## Probable transcriptional regulator (PA0367), Pseudomonas aeruginosa

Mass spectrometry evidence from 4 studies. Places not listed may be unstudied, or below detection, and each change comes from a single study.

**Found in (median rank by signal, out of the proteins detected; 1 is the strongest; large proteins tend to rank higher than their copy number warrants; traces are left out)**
* cultured cells (Pseudomonas aeruginosa with Pseudomonas phage WCHPA-P1)  rank 1600 of 3400 (1 study)
* cultured cells  rank 2300 of 3500 (2 studies, 1900 to 2700)

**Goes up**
* Pseudomonas aeruginosa clinical isolate LESB58 grown in cation-adjusted Mueller-Hinton broth | piperacillin (4 h) vs untreated 4 h control | 2.2-fold (n=4)
* Pseudomonas aeruginosa PAO1 cells | 10 µM D3 vs DMSO | 1.6-fold (n=4)